## BT_4326, ABC transporter ATP-binding protein in Bacteroides thetaiotaomicron

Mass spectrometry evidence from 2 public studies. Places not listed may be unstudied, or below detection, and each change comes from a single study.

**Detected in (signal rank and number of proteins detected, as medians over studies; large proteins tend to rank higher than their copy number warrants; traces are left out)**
cultured cells — #1400 of 2000 (1 study)

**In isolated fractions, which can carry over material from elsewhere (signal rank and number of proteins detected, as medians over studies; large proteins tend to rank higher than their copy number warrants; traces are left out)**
cultured cells, membranes — #940 of 3200 (1 study)

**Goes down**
bamH deletion vs wild type, in total membrane fraction of Bacteroides thetaiotaomicron VPI-5482 cultured anaerobically in rich medium: 3.1-fold (n=3)